## Arl10 (ADP-ribosylation factor-like protein 10) in Mus musculus [Q9QXJ4]

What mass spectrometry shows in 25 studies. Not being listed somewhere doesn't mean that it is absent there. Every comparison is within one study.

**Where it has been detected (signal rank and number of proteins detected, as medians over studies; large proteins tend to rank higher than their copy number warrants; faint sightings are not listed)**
- spinal cord stem cell cultures; #2000 of 7700 (1 study)
- cortical neurons; #3400 of 6900 (3 studies, 3000 to 4500)
- hypothalamus; #3500 of 7100 (3 studies, 2800 to 4000)
- primary neurons; #4200 of 9200 (1 study)
- hippocampal neurons; #4000 of 7300 (2 studies, 3500 to 4400)
- spinal cord neural stem cells; #3400 of 5400 (1 study)
- brain; #4500 of 8100 (4 studies, 4000 to 6800)
- sciatic nerve; #4300 of 7200 (2 studies, 3600 to 5000)
- thalamus; #5200 of 8800 (1 study)
- hippocampus; #5000 of 7300 (3 studies, 4600 to 5600)
- B16-F10 cells; #5100 of 7400 (1 study)
- embryonic fibroblasts; #5600 of 8300 (2 studies, 5400 to 5900)

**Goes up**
- in vitro polarised CD4+ T cells from spleen and lymph nodes of mice; pathogenic Th2 (TSLP + anti-GITR) vs classical Th2 polarisation, in HDAC1 knockout cells: 1.7× (n=4)

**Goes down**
- brain of C57BL/6J mice; 4 weeks vs 1 week of age: 1.8× (n=9)
- EpCAM+ colonic epithelial cells sorted from distal colon of C57BL/6 mice; wild-type C. rodentium-attached cells (6 dpi) vs uninfected: 1.4× (n=3)
- sciatic nerve of 4-week-old male mice; spared nerve injury vs sham surgery, 14 days after: 1.6× (n=6)